**PDXK Pyridoxal kinase in Equus caballus**

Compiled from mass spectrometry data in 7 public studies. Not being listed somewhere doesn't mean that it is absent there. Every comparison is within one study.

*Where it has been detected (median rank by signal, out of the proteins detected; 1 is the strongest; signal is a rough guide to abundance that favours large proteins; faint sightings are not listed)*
- endometrium | rank 220 of 2000 (1 study)
- myofibroblasts | rank 400 of 3200 (1 study)
- superficial digital flexor tendon | rank 980 of 4600 (1 study)
- common digital extensor tendon | rank 970 of 3800 (1 study)
- deep digital flexor tendon | rank 1000 of 3900 (1 study)
- articular cartilage | rank 960 of 3000 (1 study)
- right atrium | rank 1500 of 3900 (2 studies, 1400 to 1600)
- right ventricle | rank 1700 of 4600 (1 study)
- left ventricle | rank 1600 of 3600 (2 studies, 1400 to 1700)
- left atrium | rank 1600 of 3100 (3 studies, 880 to 1600)